**Inter-alpha-trypsin inhibitor heavy chain H1 (A0A480SQD8), Sus scrofa**

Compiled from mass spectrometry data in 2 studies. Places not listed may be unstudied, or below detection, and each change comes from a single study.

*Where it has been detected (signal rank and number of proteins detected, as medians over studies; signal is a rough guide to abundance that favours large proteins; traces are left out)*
• vocal fold [#180 of 1600 (1 study)]
• small intestine submucosa [#190 of 1300 (1 study)]

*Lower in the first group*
• meningitis caused by Streptococcus suis vs healthy, in blood serum of weaned male Large White piglets: 1.3× (n=10)